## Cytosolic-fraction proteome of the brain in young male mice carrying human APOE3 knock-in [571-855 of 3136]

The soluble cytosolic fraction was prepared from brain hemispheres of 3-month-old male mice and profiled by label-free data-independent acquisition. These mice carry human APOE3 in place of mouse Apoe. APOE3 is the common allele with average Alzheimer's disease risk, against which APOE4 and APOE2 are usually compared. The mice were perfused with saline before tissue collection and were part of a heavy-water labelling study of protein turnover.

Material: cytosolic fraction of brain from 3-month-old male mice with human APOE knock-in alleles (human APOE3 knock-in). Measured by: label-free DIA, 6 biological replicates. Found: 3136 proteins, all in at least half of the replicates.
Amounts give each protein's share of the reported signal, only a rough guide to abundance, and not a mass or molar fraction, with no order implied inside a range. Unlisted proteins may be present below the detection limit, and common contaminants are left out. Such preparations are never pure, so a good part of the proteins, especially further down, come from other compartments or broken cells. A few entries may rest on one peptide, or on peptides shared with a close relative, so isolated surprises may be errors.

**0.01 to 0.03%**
• Abi2 (Abl interactor 2); known location: cell projection and lamellipodium
• Abr (Active breakpoint cluster region-related protein); known location: cell projection and dendritic spine
• Acat2 (Acetyl-CoA acetyltransferase, cytosolic); known location: cytoplasm and cytosol
• Aco1 (Cytoplasmic aconitate hydratase); known location: cytoplasm and cytosol
• Acot13 (Acyl-coenzyme A thioesterase 13); known location: cytoplasm and cytosol
• Acsbg1 (Long-chain-fatty-acid--CoA ligase ACSBG1); known location: cytoplasm and cytoplasmic vesicle
• Acyp2 (Acylphosphatase-2)
• Add2 (Beta-adducin); known location: cytoplasm and cytoskeleton
• Adprh (ADP-ribosylhydrolase ARH1)
• Adss1 (Adenylosuccinate synthetase isozyme 1); known location: cytoplasm and membrane
• Adss2 (Adenylosuccinate synthetase isozyme 2); known location: cytoplasm and mitochondrion
• Ak3 (GTP:AMP phosphotransferase AK3, mitochondrial); known location: mitochondrion
• Akr7a2 (Aflatoxin B1 aldehyde reductase member 2); known location: mitochondrion and Golgi
• Alad (Delta-aminolevulinic acid dehydratase); known location: cytoplasm and cytosol
• Aldh1a7 (Aldehyde dehydrogenase, cytosolic 1); known location: cytoplasm
• Aldh4a1 (Delta-1-pyrroline-5-carboxylate dehydrogenase, mitochondrial); known location: mitochondrion
• Aldh9a1 (4-trimethylaminobutyraldehyde dehydrogenase); known location: cytoplasm and cytosol
• Ampd2 (AMP deaminase 2)
• Ap1g1 (AP-1 complex subunit gamma-1); known location: Golgi and cytoplasmic vesicle
• Ap1m1 (AP-1 complex subunit mu-1); known location: Golgi and cytoplasmic vesicle
• Ap3b2 (AP-3 complex subunit beta-2); known location: cytoplasmic vesicle and clathrin-coated vesicle membrane
• Ap3d1 (AP-3 complex subunit delta-1); known location: cytoplasm and Golgi
• Appl1 (DCC-interacting protein 13-alpha); known location: early endosome membrane and nucleus
• Arf5 (ADP-ribosylation factor 5); known location: Golgi and cytoplasm
• Arhgef7 (Rho guanine nucleotide exchange factor 7); known location: cell junction and focal adhesion
• Armt1 (Damage-control phosphatase ARMT1)
• As3mt (Arsenite methyltransferase); known location: cytoplasm and cytosol
• Aspa (Aspartoacylase); known location: cytoplasm and nucleus
• Ass1 (Argininosuccinate synthase); known location: cytoplasm and cytosol
• Atcay (Caytaxin); known location: cell projection and axon
• Atox1 (Copper transport protein ATOX1)
• Atp1b2 (Sodium/potassium-transporting ATPase subunit beta-2); known location: cell membrane
• Atp2a2 (Sarcoplasmic/endoplasmic reticulum calcium ATPase 2); known location: endoplasmic reticulum and sarcoplasmic reticulum membrane
• Atp2b1 (Plasma membrane calcium-transporting ATPase 1); known location: cell membrane and basolateral cell membrane
• Atp6v1b1 (V-type proton ATPase subunit B, kidney isoform); known location: apical cell membrane and basolateral cell membrane
• Atp6v1f (V-type proton ATPase subunit F); known location: cytoplasmic vesicle and secretory vesicle
• Auh (Methylglutaconyl-CoA hydratase, mitochondrial); known location: mitochondrion
• Bag6 (Large proline-rich protein BAG6); known location: cytoplasm and cytosol
• Bles03 (UPF0696 protein C11orf68 homolog)
• Blvra (Biliverdin reductase A); known location: cytoplasm and cytosol
• Bola1 (BolA-like protein 1); known location: mitochondrion
• Bphl (Serine hydrolase BPHL); known location: mitochondrion
• Bpnt1 (3'(2'),5'-bisphosphate nucleotidase 1)
• Carhsp1 (Calcium-regulated heat stable protein 1); known location: cytoplasm and p-body
• Cdc37 (Hsp90 co-chaperone Cdc37); known location: cytoplasm
• Cdc42 (Cell division control protein 42 homolog); known location: cell membrane and midbody
• Cfl2 (Cofilin-2); known location: nucleus and cytoplasm
• Cops2 (COP9 signalosome complex subunit 2); known location: cytoplasm and nucleus
• Cops3 (COP9 signalosome complex subunit 3); known location: cytoplasm and nucleus
• Cops4 (COP9 signalosome complex subunit 4); known location: cytoplasm and nucleus
• Cops5 (COP9 signalosome complex subunit 5); known location: cytoplasm and cytosol
• Coro1c (Coronin-1C); known location: cell membrane and cell projection
• Cpne6 (Copine-6); known location: cytoplasm and cell membrane
• Creg1 (Protein CREG1); known location: secreted
• Crkl (Crk-like protein)
• Cse1l (Exportin-2); known location: cytoplasm and nucleus
• Csnk2a1 (Casein kinase II subunit alpha); known location: nucleus
• Cst3 (Cystatin-C); known location: secreted
• Ctbp1 (C-terminal-binding protein 1); known location: cytoplasm and nucleus
• Ctsb (Cathepsin B); known location: lysosome and melanosome
• Cttn (Src substrate cortactin); known location: cytoplasm and cytoskeleton
• Cul5 (Cullin-5); known location: nucleus
• Cuta (Protein CutA)
• Cyth2 (Cytohesin-2); known location: cell membrane and cytoplasm
• Dbn1 (Drebrin); known location: cytoplasm and cell projection
• Dclk1 (Serine/threonine-protein kinase DCLK1)
• Ddc (Aromatic-L-amino-acid decarboxylase)
• Dlg2 (Disks large homolog 2); known location: cell membrane and postsynaptic density
• Dmtn (Dematin); known location: cytoplasm and cytosol
• Dnpep (Aspartyl aminopeptidase); known location: cytoplasm
• Drap1 (Dr1-associated corepressor); known location: nucleus
• Dtd1 (D-aminoacyl-tRNA deacylase 1); known location: nucleus and cytoplasm
• Dusp3 (Dual specificity protein phosphatase 3); known location: nucleus and cytoplasm
• Dync1i1 (Cytoplasmic dynein 1 intermediate chain 1); known location: cytoplasm and chromosome
• Dync1li2 (Cytoplasmic dynein 1 light intermediate chain 2); known location: cytoplasm and cytoskeleton
• Dynll2 (Dynein light chain 2, cytoplasmic); known location: cytoplasm and cytoskeleton
• Echdc1 (Ethylmalonyl-CoA decarboxylase); known location: cytoplasm and cytosol
• Eci1 (Enoyl-CoA delta isomerase 1, mitochondrial); known location: mitochondrion
• Eif2s1 (Eukaryotic translation initiation factor 2 subunit 1); known location: cytoplasm and stress granule
• Eif3e (Eukaryotic translation initiation factor 3 subunit E); known location: cytoplasm and nucleus
• Eif4a1 (Eukaryotic initiation factor 4A-I); known location: cytoplasm and perinuclear region
• Eif4b (Eukaryotic translation initiation factor 4B)
• Elavl2 (ELAV-like protein 2)
• Elob (Elongin-B); known location: nucleus
• Elp1 (Elongator complex protein 1); known location: cytoplasm and nucleus
• Eml2 (Echinoderm microtubule-associated protein-like 2); known location: cytoplasm and cytoskeleton
• Endod1 (Endonuclease domain-containing 1 protein); known location: secreted
• Ensa (Alpha-endosulfine); known location: cytoplasm
• Epb41l2 (Band 4.1-like protein 2); known location: cytoplasm and cytoskeleton
• Epm2aip1 (EPM2A-interacting protein 1); known location: endoplasmic reticulum
• Epn1 (Epsin-1); known location: cytoplasm and cell membrane
• Eprs1 (Bifunctional glutamate/proline--tRNA ligase); known location: cytoplasm and cytosol
• Erp29 (Endoplasmic reticulum resident protein 29); known location: endoplasmic reticulum and melanosome
• Ezr (Ezrin); known location: apical cell membrane and cell projection
• Fah (Fumarylacetoacetase)
• Fahd2a (Oxaloacetate tautomerase Fahd2a, mitochondrial); known location: mitochondrion
• Fbxo2 (F-box only protein 2); known location: cytoplasm and microsome membrane
• Ftl1 (Ferritin light chain 1); known location: cytoplasm and cytoplasmic vesicle
• Fus (RNA-binding protein FUS); known location: nucleus
• Gad1 (Glutamate decarboxylase 1)
• Gap43 (Neuromodulin); known location: cell membrane and cell projection
• Gatd3 (Glutamine amidotransferase-like class 1 domain-containing protein 3, mitochondrial); known location: mitochondrion
• Gclc (Glutamate--cysteine ligase catalytic subunit)
• Gltp (Glycolipid transfer protein); known location: cytoplasm
• Gmfb (Glia maturation factor beta)
• Gmpr (GMP reductase 1)
• Gnai1 (Guanine nucleotide-binding protein G(i) subunit alpha-1); known location: nucleus and cytoplasm
• Gphn (Gephyrin); known location: postsynaptic cell membrane and cell membrane
• Gpm6a (Neuronal membrane glycoprotein M6-a); known location: cell membrane and cell projection
• Gprin1 (G protein-regulated inducer of neurite outgrowth 1); known location: cell membrane and cell projection
• Gsk3a (Glycogen synthase kinase-3 alpha)
• Gss (Glutathione synthetase)
• H2ac4 (Histone H2A type 1-B); known location: nucleus and chromosome
• Hapln1 (Hyaluronan and proteoglycan link protein 1); known location: secreted and extracellular space
• Hars1 (Histidine--tRNA ligase, cytoplasmic); known location: cytoplasm
• Hdgf (Hepatoma-derived growth factor); known location: nucleus and cytoplasm
• Hdgfl3 (Hepatoma-derived growth factor-related protein 3); known location: nucleus
• Hk2 (Hexokinase-2); known location: mitochondrion and cytoplasm
• Hnrnpa3 (Heterogeneous nuclear ribonucleoprotein A3); known location: nucleus
• Hnrnpab (Heterogeneous nuclear ribonucleoprotein A/B); known location: nucleus and cytoplasm
• Hpcal1 (Hippocalcin-like protein 1); known location: membrane
• Hsd17b10 (3-hydroxyacyl-CoA dehydrogenase type-2); known location: mitochondrion
• Hyou1 (Hypoxia up-regulated protein 1); known location: endoplasmic reticulum
• Iars1 (Isoleucine--tRNA ligase, cytoplasmic); known location: cytoplasm and cytosol
• Ide (Insulin-degrading enzyme); known location: cytoplasm and cytosol
• Idh3g (Isocitrate dehydrogenase [NAD] subunit gamma 1, mitochondrial); known location: mitochondrion
• Ilf2 (Interleukin enhancer-binding factor 2); known location: nucleus and nucleolus
• Ipo7 (Importin-7); known location: cytoplasm and nucleus
• Isyna1 (Inositol-3-phosphate synthase 1); known location: cytoplasm
• Ivd (Isovaleryl-CoA dehydrogenase, mitochondrial); known location: mitochondrion
• Kctd12 (BTB/POZ domain-containing protein KCTD12); known location: presynaptic cell membrane and postsynaptic cell membrane
• Kiaa0513 (Uncharacterized protein KIAA0513)
• Kif1a (Kinesin-like protein KIF1A); known location: cytoplasm and cytoskeleton
• Klc1 (Kinesin light chain 1); known location: cell projection and growth cone
• Lancl1 (Glutathione S-transferase LANCL1); known location: cytoplasm and cell membrane
• Lancl2 (LanC-like protein 2); known location: nucleus and cytoplasm
• Lgals1 (Galectin-1); known location: secreted and extracellular space
• Lypla2 (Acyl-protein thioesterase 2); known location: cytoplasm
• Mal2 (Protein MAL2); known location: cell membrane and apical cell membrane
• Map2k4 (Dual specificity mitogen-activated protein kinase kinase 4); known location: cytoplasm and nucleus
• Mapre2 (Microtubule-associated protein RP/EB family member 2); known location: cytoplasm and cytoskeleton
• Marcks (Myristoylated alanine-rich C-kinase substrate); known location: cell membrane and cytoplasm
• Mat2a (S-adenosylmethionine synthase isoform type-2)
• Mdp1 (Magnesium-dependent phosphatase 1)
• Me1 (NADP-dependent malic enzyme); known location: cytoplasm
• Mical3 ([F-actin]-monooxygenase MICAL3); known location: cytoplasm and cell cortex
• Mif (Macrophage migration inhibitory factor); known location: secreted and cytoplasm
• Msn (Moesin); known location: cell membrane and cytoplasm
• Myh10 (Myosin-10); known location: cell projection and lamellipodium
• Myl6 (Myosin light polypeptide 6)
• Naca (Nascent polypeptide-associated complex subunit alpha, muscle-specific form); known location: cytoplasm and nucleus
• Nae1 (NEDD8-activating enzyme E1 regulatory subunit); known location: cell membrane
• Nap1l1 (Nucleosome assembly protein 1-like 1); known location: nucleus and cytoplasm
• Nap1l4 (Nucleosome assembly protein 1-like 4); known location: nucleus and cytoplasm
• Napb (Beta-soluble NSF attachment protein); known location: membrane
• Naxe (NAD(P)H-hydrate epimerase); known location: mitochondrion and secreted
• Nckap1 (Nck-associated protein 1); known location: cell membrane and cell projection
• Ndrg4 (Protein NDRG4); known location: cytoplasm and cytosol
• Nfasc (Neurofascin); known location: cell membrane
• Nipsnap1 (Protein NipSnap homolog 1); known location: mitochondrion
• Nipsnap2 (Protein NipSnap homolog 2); known location: mitochondrion and cytoplasm
• Nmral1 (NmrA-like family domain-containing protein 1); known location: cytoplasm and perinuclear region
• Npm1 (Nucleophosmin); known location: nucleus and nucleolus
• Nrcam (Neuronal cell adhesion molecule); known location: cell membrane and cell projection
• Ntm (Neurotrimin); known location: cell membrane
• Oat (Ornithine aminotransferase, mitochondrial); known location: mitochondrion
• Ogt (UDP-N-acetylglucosamine--peptide N-acetylglucosaminyltransferase 110 kDa subunit); known location: cytoplasm and nucleus
• P4hb (Protein disulfide-isomerase); known location: endoplasmic reticulum and melanosome
• Paics (Bifunctional phosphoribosylaminoimidazole carboxylase/phosphoribosylaminoimidazole succinocarboxamide synthetase)
• Pals2 (Protein PALS2); known location: membrane
• Pdap1 (28 kDa heat- and acid-stable phosphoprotein)
• Pde1a (Dual specificity calcium/calmodulin-dependent 3',5'-cyclic nucleotide phosphodiesterase 1A); known location: cell projection and cilium
• Pdia6 (Protein disulfide-isomerase A6); known location: endoplasmic reticulum and cell membrane
• Pea15 (Astrocytic phosphoprotein PEA-15); known location: cytoplasm
• Pgam2 (Phosphoglycerate mutase 2)
• Phpt1 (14 kDa phosphohistidine phosphatase); known location: cytoplasm
• Plcxd3 (PI-PLC X domain-containing protein 3); known location: cytoplasm
• Pld3 (5'-3' exonuclease PLD3); known location: endoplasmic reticulum and lysosome
• Pnp (Purine nucleoside phosphorylase); known location: cytoplasm
• Ppa2 (Inorganic pyrophosphatase 2, mitochondrial); known location: mitochondrion
• Ppm1a (Protein phosphatase 1A); known location: nucleus and cytoplasm
• Ppp2r5a (Serine/threonine-protein phosphatase 2A 56 kDa regulatory subunit alpha isoform); known location: cytoplasm and nucleus
• Ppp2r5c (Serine/threonine-protein phosphatase 2A 56 kDa regulatory subunit gamma isoform); known location: nucleus and chromosome
• Ppp5c (Serine/threonine-protein phosphatase 5); known location: nucleus and cytoplasm
• Prep (Prolyl endopeptidase); known location: cytoplasm
• Prkaca (cAMP-dependent protein kinase catalytic subunit alpha); known location: cytoplasm and cell membrane
• Prmt1 (Protein arginine N-methyltransferase 1); known location: nucleus and nucleoplasm
• Prpsap2 (Phosphoribosyl pyrophosphate synthase-associated protein 2)
• Prune1 (Exopolyphosphatase PRUNE1); known location: cytoplasm and nucleus
• Psd3 (PH and SEC7 domain-containing protein 3); known location: cell membrane and cell projection
• Psma2 (Proteasome subunit alpha type-2); known location: cytoplasm and nucleus
• Psmb7 (Proteasome subunit beta type-7); known location: cytoplasm and nucleus
• Psmc2 (26S proteasome regulatory subunit 7); known location: cytoplasm
• Psmc3 (26S proteasome regulatory subunit 6A); known location: cytoplasm and nucleus
• Psmc5 (26S proteasome regulatory subunit 8); known location: cytoplasm and nucleus
• Psmc6 (26S proteasome regulatory subunit 10B); known location: cytoplasm and nucleus
• Psmd1 (26S proteasome non-ATPase regulatory subunit 1)
• Psmd12 (26S proteasome non-ATPase regulatory subunit 12)
• Psmd13 (26S proteasome non-ATPase regulatory subunit 13)
• Psmd2 (26S proteasome non-ATPase regulatory subunit 2)
• Psmd4 (26S proteasome non-ATPase regulatory subunit 4)
• Psmd5 (26S proteasome non-ATPase regulatory subunit 5)
• Psmd9 (26S proteasome non-ATPase regulatory subunit 9)
• Psph (Phosphoserine phosphatase); known location: cytoplasm and cytosol
• Ptpn11 (Tyrosine-protein phosphatase non-receptor type 11); known location: cytoplasm
• Rab1b (Ras-related protein Rab-1B); known location: cytoplasm and membrane
• Rab3c (Ras-related protein Rab-3C); known location: cell membrane
• Rabggta (Geranylgeranyl transferase type-2 subunit alpha)
• Rad23b (UV excision repair protein RAD23 homolog B); known location: nucleus and cytoplasm
• Rala (Ras-related protein Ral-A); known location: cell membrane and cleavage furrow
• Rap1a (Ras-related protein Rap-1A); known location: cell membrane and cell junction
• Rap1gap (Rap1 GTPase-activating protein 1); known location: Golgi
• Rgs6 (Regulator of G-protein signaling 6); known location: cytoplasm and cytosol
• Rhoa (Transforming protein RhoA); known location: cell membrane and cytoplasm
• Rnh1 (Ribonuclease inhibitor); known location: cytoplasm and nucleus
• Rnpep (Aminopeptidase B); known location: secreted
• Rock2 (Rho-associated protein kinase 2); known location: cytoplasm and cell membrane
• Rogdi (Protein rogdi homolog); known location: nucleus and presynapse
• Rpl10a (Large ribosomal subunit protein uL1); known location: cytoplasm
• Rpl11 (Large ribosomal subunit protein uL5); known location: nucleus and nucleolus
• Rpl12 (Large ribosomal subunit protein uL11); known location: cytoplasm
• Rpl17 (Large ribosomal subunit protein uL22); known location: cytoplasm
• Rpl21 (Large ribosomal subunit protein eL21); known location: cytoplasm and cytosol
• Rpl23a (Large ribosomal subunit protein uL23); known location: cytoplasm and nucleus
• Rpl24 (Large ribosomal subunit protein eL24); known location: cytoplasm
• Rpl26 (Large ribosomal subunit protein uL24); known location: cytoplasm
• Rpl31 (Large ribosomal subunit protein eL31); known location: cytoplasm
• Rpl36 (Large ribosomal subunit protein eL36); known location: cytoplasm and cytosol
• Rpl4 (Large ribosomal subunit protein uL4); known location: cytoplasm
• Rpl5 (Large ribosomal subunit protein uL18); known location: cytoplasm and nucleus
• Rpl7a (Large ribosomal subunit protein eL8); known location: cytoplasm
• Rps14 (Small ribosomal subunit protein uS11); known location: cytoplasm and nucleus
• Rps15a (Small ribosomal subunit protein uS8); known location: cytoplasm and nucleus
• Rps28 (Small ribosomal subunit protein eS28); known location: cytoplasm and cytosol
• Rps8 (Small ribosomal subunit protein eS8); known location: cytoplasm and membrane
• Rtcb (RNA-splicing ligase RtcB homolog); known location: nucleus and cytoplasm
• Sar1a (Small COPII coat GTPase SAR1A); known location: endoplasmic reticulum and Golgi
• Sar1b (Small COPII coat GTPase SAR1B); known location: endoplasmic reticulum and Golgi
• Sec14l2 (SEC14-like protein 2); known location: cytoplasm and nucleus
• Septin11 (Septin-11); known location: cytoplasm and cytoskeleton
• Septin4 (Septin-4); known location: cytoplasm and cell projection
• Serpina1d (Alpha-1-antitrypsin 1-4); known location: secreted
• Serpinb1a (Leukocyte elastase inhibitor A); known location: secreted and cytoplasm
• Serpinb6 (Serpin B6); known location: cytoplasm
• Set (Protein SET); known location: cytoplasm and cytosol
• Setd7 (Histone-lysine N-methyltransferase SETD7); known location: nucleus and chromosome
• Sgip1 (SH3-containing GRB2-like protein 3-interacting protein 1); known location: membrane and clathrin-coated pit
• Sgta (Small glutamine-rich tetratricopeptide repeat-containing protein alpha); known location: cytoplasm and nucleus
• Sh3glb1 (Endophilin-B1); known location: cytoplasm and Golgi
• Sirt2 (NAD-dependent protein deacetylase sirtuin-2); known location: nucleus and cytoplasm
• Smap1 (Stromal membrane-associated protein 1); known location: cell membrane
• Snx1 (Sorting nexin-1); known location: endosome membrane and Golgi
• Snx2 (Sorting nexin-2); known location: early endosome membrane and cell projection
• Snx3 (Sorting nexin-3); known location: early endosome and cytoplasmic vesicle
• Strap (Serine-threonine kinase receptor-associated protein); known location: cytoplasm and nucleus
• Sub1 (Activated RNA polymerase II transcriptional coactivator p15); known location: nucleus
• Sugt1 (Protein SGT1 homolog); known location: cytoplasm and nucleus
• Sult4a1 (Sulfotransferase 4A1); known location: cytoplasm
• Sv2a (Synaptic vesicle glycoprotein 2A); known location: presynapse and cytoplasmic vesicle
• Sv2b (Synaptic vesicle glycoprotein 2B); known location: cytoplasmic vesicle and secretory vesicle
• Syt2 (Synaptotagmin-2); known location: cytoplasmic vesicle and secretory vesicle
• Tars1 (Threonine--tRNA ligase 1, cytoplasmic); known location: cytoplasm
• Tf (Serotransferrin); known location: secreted
• Them4 (Acyl-coenzyme A thioesterase THEM4); known location: cell membrane and cell projection
• Tmx4 (Thioredoxin-related transmembrane protein 4); known location: nucleus and endoplasmic reticulum
• Tpd52 (Tumor protein D52)
• Tppp3 (Tubulin polymerization-promoting protein family member 3); known location: cytoplasm and cytoskeleton
• Tsn (Translin); known location: cytoplasm and nucleus
• Tuba8 (Tubulin alpha-8 chain); known location: cytoplasm and cytoskeleton
• Tubb1 (Tubulin beta-1 chain); known location: cytoplasm and cytoskeleton
• Tufm (Elongation factor Tu, mitochondrial); known location: mitochondrion
• Twf1 (Twinfilin-1); known location: cytoplasm and cytoskeleton
• Twf2 (Twinfilin-2); known location: cytoplasm and cytoskeleton
• Uba1y (Ubiquitin-like modifier-activating enzyme 1 Y)
• Ubl4a (Ubiquitin-like protein 4A); known location: cytoplasm and cytosol
• Ubqln2 (Ubiquilin-2); known location: cytoplasm and nucleus
• Ufc1 (Ubiquitin-fold modifier-conjugating enzyme 1)
• Ufm1 (Ubiquitin-fold modifier 1); known location: nucleus and cytoplasm
• Uso1 (General vesicular transport factor p115); known location: cytoplasm and cytosol
• Vps26a (Vacuolar protein sorting-associated protein 26A); known location: cytoplasm and endosome membrane
• Vps26b (Vacuolar protein sorting-associated protein 26B); known location: cytoplasm and membrane
• Wbp2 (WW domain-binding protein 2); known location: cytoplasm and nucleus
• Xpnpep1 (Xaa-Pro aminopeptidase 1); known location: cytoplasm and cytosol
• Yars1 (Tyrosine--tRNA ligase, cytoplasmic); known location: cytoplasm and nucleus
• Znf207 (BUB3-interacting and GLEBS motif-containing protein ZNF207); known location: nucleus and chromosome